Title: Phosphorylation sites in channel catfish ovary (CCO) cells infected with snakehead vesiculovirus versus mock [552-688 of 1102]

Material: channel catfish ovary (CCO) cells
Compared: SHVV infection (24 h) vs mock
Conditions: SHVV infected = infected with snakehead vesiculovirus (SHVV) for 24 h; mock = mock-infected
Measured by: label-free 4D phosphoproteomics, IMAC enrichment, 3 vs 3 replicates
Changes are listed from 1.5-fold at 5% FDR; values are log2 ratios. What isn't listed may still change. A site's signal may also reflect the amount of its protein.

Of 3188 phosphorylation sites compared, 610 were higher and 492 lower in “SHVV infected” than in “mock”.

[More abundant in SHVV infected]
{"gene_name": "apc", "residue": "S2054", "accession": "A0A2D0SRI8", "description": "adenomatous polyposis coli protein isoform X2", "log2_ratio": "+1.1"}
{"gene_name": "LOC108267499", "residue": "S16", "accession": "A0A2D0R930", "description": "phosphatidylinositol-binding clathrin assembly protein-like", "log2_ratio": "+1.1"}
{"gene_name": "borcs5", "residue": "S75", "accession": "A0A2D0RJ66", "description": "loss of heterozygosity 12 chromosomal region 1 protein", "log2_ratio": "+1.1"}
{"gene_name": "LOC108264716", "residue": "S310", "accession": "A0A2D0QWW2", "description": "choline-phosphate cytidylyltransferase A-like", "log2_ratio": "+1.1"}
{"gene_name": "nono", "residue": "S46", "accession": "A0A2D0Q916", "description": "non-POU domain-containing octamer-binding protein", "log2_ratio": "+1.1"}
{"gene_name": "trip4", "residue": "S108", "accession": "A0A2D0RUU6", "description": "activating signal cointegrator 1", "log2_ratio": "+1.1"}
{"gene_name": "ccdc50", "residue": "S405", "accession": "A0A2D0RRQ6", "description": "coiled-coil domain-containing protein 50 isoform X2", "log2_ratio": "+1.1"}
{"gene_name": "arfgap2", "residue": "S449", "accession": "A0A2D0QST7", "description": "ADP-ribosylation factor GTPase-activating protein 2 isoform X2", "log2_ratio": "+1.1"}
{"gene_name": "nrm", "residue": "S259", "accession": "W5UE10", "description": "Nurim", "log2_ratio": "+1.1"}
{"gene_name": "rif1", "residue": "S1391", "accession": "A0A2D0R3U2", "description": "telomere-associated protein RIF1", "log2_ratio": "+1.1"}
{"gene_name": "mex3d", "residue": "S373", "accession": "A0A2D0T7Z6", "description": "RNA-binding protein MEX3D", "log2_ratio": "+1.1"}
{"gene_name": "slu7", "residue": "S509", "accession": "A0A2D0RF43", "description": "pre-mRNA-splicing factor SLU7", "log2_ratio": "+1.1"}
{"gene_name": "Ube4b", "residue": "S35", "accession": "W5U9U8", "description": "Ubiquitin conjugation factor E4 B", "log2_ratio": "+1.1"}
{"gene_name": "golga4", "residue": "S65", "accession": "A0A2D0QN65", "description": "golgin subfamily A member 4 isoform X5", "log2_ratio": "+1.1"}
{"gene_name": "LOC108271228", "residue": "S360", "accession": "A0A2D0RVD0", "description": "CLIP-associating protein 1-like isoform X8", "log2_ratio": "+1.1"}
{"gene_name": "LOC108273297", "residue": "S344", "accession": "A0A2D0S679", "description": "upstream stimulatory factor 2-like", "log2_ratio": "+1.1"}
{"gene_name": "rb1", "residue": "S589", "accession": "A0A2D0T1Y1", "description": "retinoblastoma-associated protein", "log2_ratio": "+1.1"}
{"gene_name": "fam83h", "residue": "S1012", "accession": "A0A2D0PWI0", "description": "protein FAM83H", "log2_ratio": "+1.1"}
{"gene_name": "dph7", "residue": "S363", "accession": "A0A2D0PN06", "description": "diphthine methyltransferase", "log2_ratio": "+1.1"}
{"gene_name": "sf3b2", "residue": "S403", "accession": "A0A2D0R854", "description": "splicing factor 3B subunit 2", "log2_ratio": "+1.1"}
{"gene_name": "foxk1", "residue": "S162", "accession": "A0A2D0PT67", "description": "forkhead box protein K1", "log2_ratio": "+1.1"}
{"gene_name": "LOC108256206", "residue": "Y222", "accession": "A0A2D0PSB9", "description": "Mitogen-activated protein kinase", "log2_ratio": "+1.1"}
{"gene_name": "bcl2l13", "residue": "S278", "accession": "A0A2D0QTY3", "description": "bcl-2-like protein 13", "log2_ratio": "+1.1"}
{"gene_name": "LOC108255753", "residue": "S14", "accession": "A0A2D0PPS2", "description": "serine/threonine-protein kinase A-Raf-like isoform X2", "log2_ratio": "+1.1"}
{"gene_name": "LOC100304655", "residue": "S89", "accession": "A0A2D0SJN8", "description": "keratin, type II cytoskeletal 8 isoform X1", "log2_ratio": "+1.1"}
{"gene_name": "LOC108267420", "residue": "S827", "accession": "A0A2D0R8Q0", "description": "insulin receptor substrate 2-B-like", "log2_ratio": "+1.1"}
{"gene_name": "LOC108255004", "residue": "S21", "accession": "A0A2D0PJ96", "description": "nuclear receptor coactivator 3-like", "log2_ratio": "+1.1"}
{"gene_name": "LOC108266327", "residue": "S390", "accession": "A0A2D0R2Y8", "description": "neurabin-1-like isoform X4", "log2_ratio": "+1.1"}
{"gene_name": "eml1", "residue": "S112", "accession": "A0A2D0RPV8", "description": "echinoderm microtubule-associated protein-like 1 isoform X7", "log2_ratio": "+1.1"}
{"gene_name": "LOC108265240", "residue": "S129", "accession": "A0A2D0QWT0", "description": "cyclin-dependent kinase 16-like isoform X5", "log2_ratio": "+1.1"}
{"gene_name": "tal1", "residue": "S139", "accession": "A0A2D0RR78", "description": "T-cell acute lymphocytic leukemia protein 1", "log2_ratio": "+1.1"}
{"gene_name": "tmem55b", "residue": "S154", "accession": "A0A2D0T7G9", "description": "Phosphatidylinositol-4,5-bisphosphate 4-phosphatase", "log2_ratio": "+1.1"}
{"gene_name": "wdr81", "residue": "S167", "accession": "A0A2D0SVU4", "description": "WD repeat-containing protein 81", "log2_ratio": "+1.1"}
{"gene_name": "LOC108278814", "residue": "S1162", "accession": "A0A2D0T003", "description": "chromosome-associated kinesin KIF4-like", "log2_ratio": "+1.0"}
{"gene_name": "cops5", "residue": "S282", "accession": "A0A2D0PW51", "description": "COP9 signalosome complex subunit 5", "log2_ratio": "+1.0"}
{"gene_name": "ccnl1", "residue": "S45", "accession": "A0A2D0QUR5", "description": "cyclin-L1 isoform X2", "log2_ratio": "+1.0"}
{"gene_name": "GBP1", "residue": "Y381", "accession": "W5UBW2", "description": "Interferon-induced guanylate-binding protein 1", "log2_ratio": "+1.0"}
{"gene_name": "LOC108263494", "residue": "S1059", "accession": "A0A2D0QN54", "description": "transforming acidic coiled-coil-containing protein 2-like isoform X12", "log2_ratio": "+1.0"}
{"gene_name": "add3", "residue": "S517", "accession": "A0A2D0Q7X7", "description": "gamma-adducin isoform X3", "log2_ratio": "+1.0"}
{"gene_name": "LOC108272447", "residue": "S1814", "accession": "A0A2D0S0T4", "description": "kalirin-like", "log2_ratio": "+1.0"}
{"gene_name": "dbn1", "residue": "S263", "accession": "A0A2D0T1I7", "description": "drebrin isoform X4", "log2_ratio": "+1.0"}
{"gene_name": "rbl1", "residue": "T334", "accession": "A0A2D0S1E8", "description": "retinoblastoma-like protein 1", "log2_ratio": "+1.0"}
{"gene_name": "abcc3", "residue": "S914", "accession": "A0A2D0S953", "description": "canalicular multispecific organic anion transporter 2 isoform X2", "log2_ratio": "+1.0"}
{"gene_name": "Cbx5", "residue": "S16", "accession": "W5UJ58", "description": "Chromobox protein 5", "log2_ratio": "+1.0"}
{"gene_name": "nadk", "residue": "S57", "accession": "A0A2D0QXV9", "description": "NAD kinase isoform X2", "log2_ratio": "+1.0"}
{"gene_name": "LOC108268886", "residue": "S452", "accession": "A0A2D0RHT4", "description": "SLAIN motif-containing protein-like", "log2_ratio": "+1.0"}
{"gene_name": "bet1", "residue": "S45", "accession": "A0A2D0PW73", "description": "BET1 homolog", "log2_ratio": "+1.0"}
{"gene_name": "TMEM63A", "residue": "S94", "accession": "W5UK26", "description": "CSC1-like protein 2 isoform X2", "log2_ratio": "+1.0"}
{"gene_name": "LOC108271196", "residue": "S361", "accession": "A0A2D0RV61", "description": "casein kinase I isoform X2", "log2_ratio": "+1.0"}
{"gene_name": "nek3", "residue": "S266", "accession": "A0A2D0SWF7", "description": "serine/threonine-protein kinase Nek3", "log2_ratio": "+1.0"}
{"gene_name": "camk2g", "residue": "T321", "accession": "A0A2D0QN59", "description": "calcium/calmodulin-dependent protein kinase type II subunit gamma isoform X5", "log2_ratio": "+1.0"}
{"gene_name": "LOC108265592", "residue": "T85", "accession": "A0A2D0QYY4", "description": "torsin-1A-interacting protein 2-like isoform X3", "log2_ratio": "+1.0"}
{"gene_name": "rras2", "residue": "S184", "accession": "A0A2D0RWT2", "description": "ras-related protein R-Ras2", "log2_ratio": "+1.0"}
{"gene_name": "NUCKS1", "residue": "S124", "accession": "W5UEI2", "description": "Nuclear ubiquitous casein and cyclin-dependent kinase substrate 1", "log2_ratio": "+1.0"}
{"gene_name": "wdr91", "residue": "S239", "accession": "W5ULS6", "description": "WD repeat-containing protein 91", "log2_ratio": "+1.0"}
{"gene_name": "mon2", "residue": "S1178", "accession": "A0A2D0SEM4", "description": "protein MON2 homolog isoform X4", "log2_ratio": "+1.0"}
{"gene_name": "LOC108258612", "residue": "S354", "accession": "A0A2D0Q3G7", "description": "neuropathy target esterase-like isoform X9", "log2_ratio": "+1.0"}
{"gene_name": "LOC108259490", "residue": "S721", "accession": "A0A2D0Q743", "description": "Signal transducer and activator of transcription", "log2_ratio": "+1.0"}
{"gene_name": "znf280d", "residue": "S586", "accession": "A0A2D0Q9M0", "description": "zinc finger protein 280D", "log2_ratio": "+1.0"}
{"gene_name": "papolg", "residue": "S658", "accession": "A0A2D0QNX3", "description": "poly(A) polymerase gamma isoform X9", "log2_ratio": "+1.0"}
{"gene_name": "klc1", "residue": "S466", "accession": "A0A2D0QL01", "description": "kinesin light chain 1 isoform X7", "log2_ratio": "+1.0"}
{"gene_name": "VAMP8", "residue": "S58", "accession": "E3TG77", "description": "Vesicle-associated membrane protein 8", "log2_ratio": "+1.0"}
{"gene_name": "stk11ip", "residue": "S408", "accession": "A0A2D0S2K4", "description": "serine/threonine-protein kinase 11-interacting protein isoform X4", "log2_ratio": "+1.0"}
{"gene_name": "osbpl3", "residue": "S300", "accession": "A0A2D0RAH3", "description": "Oxysterol-binding protein", "log2_ratio": "+1.0"}
{"gene_name": "PLEKHA3", "residue": "S209", "accession": "W5UKG8", "description": "Pleckstrin homology domain-containing family A member 3", "log2_ratio": "+1.0"}
{"gene_name": "als2", "residue": "S302", "accession": "A0A2D0S6E2", "description": "alsin isoform X2", "log2_ratio": "+1.0"}
{"gene_name": "LOC108260155", "residue": "S303", "accession": "A0A2D0QBP1", "description": "Pyruvate dehydrogenase E1 component subunit alpha", "log2_ratio": "+1.0"}
{"gene_name": "rps8", "residue": "T130", "accession": "Q90YR6", "description": "Small ribosomal subunit protein eS8", "log2_ratio": "+1.0"}

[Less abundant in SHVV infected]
{"gene": "cpeb4", "site": "S249", "accession": "A0A2D0T0R5", "protein": "cytoplasmic polyadenylation element-binding protein 4 isoform X2", "log2_ratio": -0.8}
{"gene": "ncor1", "site": "S1159", "accession": "A0A2D0Q8S5", "protein": "nuclear receptor corepressor 1 isoform X1", "log2_ratio": -0.8}
{"gene": "afdn", "site": "S1164", "accession": "A0A2D0Q0M7", "protein": "afadin isoform X3", "log2_ratio": -0.8}
{"gene": "dlg3", "site": "S490", "accession": "A0A2D0RGV9", "protein": "disks large homolog 3 isoform X9", "log2_ratio": -0.8}
{"gene": "iws1", "site": "S250", "accession": "A0A2D0T8W9", "protein": "protein IWS1 homolog", "log2_ratio": -0.8}
{"gene": "fam126b", "site": "T304", "accession": "A0A2D0R5H6", "protein": "protein FAM126B isoform X2", "log2_ratio": -0.8}
{"gene": "nf2", "site": "S515", "accession": "A0A2D0PS12", "protein": "merlin", "log2_ratio": -0.8}
{"gene": "scarb2", "site": "S518", "accession": "A0A2D0PLR2", "protein": "lysosome membrane protein 2", "log2_ratio": -0.8}
{"gene": "eif2s2", "site": "S2", "accession": "A0A2D0QXY4", "protein": "eukaryotic translation initiation factor 2 subunit 2", "log2_ratio": -0.8}
{"gene": "LOC108257201", "site": "S365", "accession": "A0A2D0PW52", "protein": "protein NDRG1-like", "log2_ratio": -0.8}
{"gene": "ptpru", "site": "S855", "accession": "A0A2D0RMQ4", "protein": "receptor-type tyrosine-protein phosphatase U isoform X9", "log2_ratio": -0.8}
{"gene": "iws1", "site": "S295", "accession": "A0A2D0T8W9", "protein": "protein IWS1 homolog", "log2_ratio": -0.8}
{"gene": "mllt10", "site": "S705", "accession": "A0A2D0PU13", "protein": "protein AF-10 isoform X9", "log2_ratio": -0.8}
{"gene": "pnisr", "site": "S290", "accession": "A0A2D0T9P1", "protein": "arginine/serine-rich protein PNISR", "log2_ratio": -0.8}
{"gene": "LOC108265900", "site": "S306", "accession": "A0A2D0R343", "protein": "rap guanine nucleotide exchange factor 1-like isoform X2", "log2_ratio": -0.8}
{"gene": "dcx", "site": "S310", "accession": "A0A2D0QED5", "protein": "neuronal migration protein doublecortin", "log2_ratio": -0.8}
{"gene": "G3PT", "site": "T184", "accession": "E3TG87", "protein": "Glyceraldehyde-3-phosphate dehydrogenase", "log2_ratio": -0.8}
{"gene": "iffo2", "site": "S311", "accession": "A0A2D0SMK2", "protein": "intermediate filament family orphan 2 isoform X3", "log2_ratio": -0.8}
{"gene": "atp2b4", "site": "S1130", "accession": "A0A2D0PKB6", "protein": "Calcium-transporting ATPase", "log2_ratio": -0.8}
{"gene": "itsn1", "site": "S316", "accession": "A0A2D0Q3F1", "protein": "intersectin-1 isoform X3", "log2_ratio": -0.8}
{"gene": "tceb3", "site": "S367", "accession": "A0A2D0PUX1", "protein": "transcription elongation factor B polypeptide 3", "log2_ratio": -0.8}
{"gene": "LOC108268790", "site": "S940", "accession": "A0A2D0RH51", "protein": "Inositol hexakisphosphate and diphosphoinositol-pentakisphosphate kinase", "log2_ratio": -0.8}
{"gene": "BYSL", "site": "S104", "accession": "W5UE67", "protein": "Bystin", "log2_ratio": -0.8}
{"gene": "rtn4", "site": "S466", "accession": "A0A2D0QG50", "protein": "Reticulon", "log2_ratio": -0.8}
{"gene": "sh3pxd2b", "site": "S519", "accession": "A0A2D0SYZ6", "protein": "SH3 and PX domain-containing protein 2B isoform X3", "log2_ratio": -0.8}
{"gene": "rapgef1", "site": "S307", "accession": "A0A2D0T168", "protein": "rap guanine nucleotide exchange factor 1 isoform X5", "log2_ratio": -0.8}
{"gene": "LOC108256872", "site": "S392", "accession": "A0A2D0PSR3", "protein": "epsin-2-like isoform X7", "log2_ratio": -0.8}
{"gene": "cdk13", "site": "S358", "accession": "A0A2D0RXE6", "protein": "cyclin-dependent kinase 13", "log2_ratio": -0.8}
{"gene": "r3hdm1", "site": "S180", "accession": "A0A2D0R697", "protein": "R3H domain-containing protein 1 isoform X8", "log2_ratio": -0.8}
{"gene": "LOC108265163", "site": "S332", "accession": "A0A2D0QWV5", "protein": "Peptidylprolyl isomerase", "log2_ratio": -0.8}
{"gene": "LOC108265693", "site": "S742", "accession": "A0A2D0R186", "protein": "GTPase-activating protein and VPS9 domain-containing protein 1-like isoform X4", "log2_ratio": -0.8}
{"gene": "MCRS1", "site": "S295", "accession": "W5U7M2", "protein": "Microspherule protein 1", "log2_ratio": -0.8}
{"gene": "sos1", "site": "S1168", "accession": "A0A2D0RS49", "protein": "son of sevenless homolog 1", "log2_ratio": -0.8}
{"gene": "tsnare1", "site": "S2", "accession": "A0A2D0RSU7", "protein": "t-SNARE domain-containing protein 1 isoform X3", "log2_ratio": -0.8}
{"gene": "iws1", "site": "S210", "accession": "A0A2D0T8W9", "protein": "protein IWS1 homolog", "log2_ratio": -0.8}
{"gene": "madd", "site": "S1094", "accession": "A0A2D0Q761", "protein": "MAP kinase-activating death domain protein isoform X15", "log2_ratio": -0.8}
{"gene": "wdr13", "site": "S70", "accession": "A0A2D0QXM0", "protein": "WD repeat-containing protein 13 isoform X2", "log2_ratio": -0.8}
{"gene": "dpf2", "site": "S114", "accession": "A0A2D0Q9U2", "protein": "zinc finger protein ubi-d4 isoform X4", "log2_ratio": -0.8}
{"gene": "LOC108280307", "site": "S59", "accession": "A0A2D0T700", "protein": "zinc finger FYVE domain-containing protein 9-like isoform X3", "log2_ratio": -0.8}
{"gene": "LOC108270897", "site": "S595", "accession": "A0A2D0RT85", "protein": "hepatoma-derived growth factor-related protein 2", "log2_ratio": -0.8}
{"gene": "dnttip2", "site": "S95", "accession": "A0A2D0R1S7", "protein": "deoxynucleotidyltransferase terminal-interacting protein 2", "log2_ratio": -0.8}
{"gene": "LOC108256545", "site": "S674", "accession": "A0A2D0PSM1", "protein": "catenin beta-1-like", "log2_ratio": -0.8}
{"gene": "mtmr4", "site": "S881", "accession": "A0A2D0QDY5", "protein": "myotubularin-related protein 4 isoform X4", "log2_ratio": -0.8}
{"gene": "SSRG", "site": "S105", "accession": "E3TDV5", "protein": "Translocon-associated protein subunit gamma", "log2_ratio": -0.8}
{"gene": "arhgap31", "site": "S706", "accession": "A0A2D0QBF9", "protein": "rho GTPase-activating protein 31", "log2_ratio": -0.8}
{"gene": "znf827", "site": "S72", "accession": "A0A2D0QN84", "protein": "zinc finger protein 827 isoform X1", "log2_ratio": -0.8}
{"gene": "trip12", "site": "S371", "accession": "W5UBF2", "protein": "E3 ubiquitin-protein ligase TRIP12", "log2_ratio": -0.8}
{"gene": "Pip5k1c", "site": "S586", "accession": "W5UHX9", "protein": "Phosphatidylinositol 4-phosphate 5-kinase type-1 gamma", "log2_ratio": -0.8}
{"gene": "zc3h13", "site": "S286", "accession": "A0A2D0Q5J2", "protein": "zinc finger CCCH domain-containing protein 13 isoform X2", "log2_ratio": -0.8}
{"gene": "LOC108259308", "site": "S268", "accession": "A0A2D0Q9V8", "protein": "plakophilin-3-like", "log2_ratio": -0.8}
{"gene": "apc", "site": "S1308", "accession": "A0A2D0SRI8", "protein": "adenomatous polyposis coli protein isoform X2", "log2_ratio": -0.8}
{"gene": "IF4E", "site": "S18", "accession": "E3TEU5", "protein": "Eukaryotic Translation initiation factor 4E", "log2_ratio": -0.8}
{"gene": "LOC108274760", "site": "S62", "accession": "A0A2D0SEA1", "protein": "nuclear factor of activated T-cells 5-like isoform X4", "log2_ratio": -0.8}
{"gene": "supt6h", "site": "S12", "accession": "A0A2D0SZF4", "protein": "Transcription elongation factor spt6", "log2_ratio": -0.8}
{"gene": "lin52", "site": "S3", "accession": "A0A2D0RQA8", "protein": "protein lin-52 homolog", "log2_ratio": -0.8}
{"gene": "slc4a1ap", "site": "S297", "accession": "A0A2D0RNT4", "protein": "kanadaptin isoform X2", "log2_ratio": -0.8}
{"gene": "kiaa0430", "site": "S647", "accession": "A0A2D0S631", "protein": "meiosis arrest female protein 1", "log2_ratio": -0.8}
{"gene": "fnbp1l", "site": "S442", "accession": "A0A2D0QYB7", "protein": "formin-binding protein 1-like isoform X2", "log2_ratio": -0.8}
{"gene": "LOC108265382", "site": "T19", "accession": "A0A2D0QXJ7", "protein": "cyclin-dependent kinase 11B-like isoform X4", "log2_ratio": -0.8}
{"gene": "ccdc97", "site": "S224", "accession": "A0A2D0PXL9", "protein": "coiled-coil domain-containing protein 97 isoform X4", "log2_ratio": -0.8}
{"gene": "pak1", "site": "S2", "accession": "A0A2D0QUT1", "protein": "Non-specific serine/threonine protein kinase", "log2_ratio": -0.8}
{"gene": "LOC108267465", "site": "S1573", "accession": "A0A2D0R8X9", "protein": "Histone-lysine N-methyltransferase", "log2_ratio": -0.8}
{"gene": "atxn2", "site": "T444", "accession": "A0A2D0PKW0", "protein": "ataxin-2 isoform X7", "log2_ratio": -0.8}
{"gene": "slc12a4", "site": "S973", "accession": "A0A2D0Q8Y9", "protein": "solute carrier family 12 member 4", "log2_ratio": -0.8}
{"gene": "iws1", "site": "S252", "accession": "A0A2D0T8W9", "protein": "protein IWS1 homolog", "log2_ratio": -0.8}
{"gene": "INO80E", "site": "S107", "accession": "W5UC89", "protein": "INO80 complex subunit E", "log2_ratio": -0.8}
{"gene": "sin3a", "site": "S246", "accession": "A0A2D0SGK2", "protein": "paired amphipathic helix protein Sin3a isoform X3", "log2_ratio": -0.8}
{"gene": "cdc23", "site": "S576", "accession": "A0A2D0T3A1", "protein": "cell division cycle protein 23 homolog", "log2_ratio": -0.8}
{"gene": "arhgap29", "site": "S865", "accession": "A0A2D0RC64", "protein": "rho GTPase-activating protein 29 isoform X2", "log2_ratio": -0.7}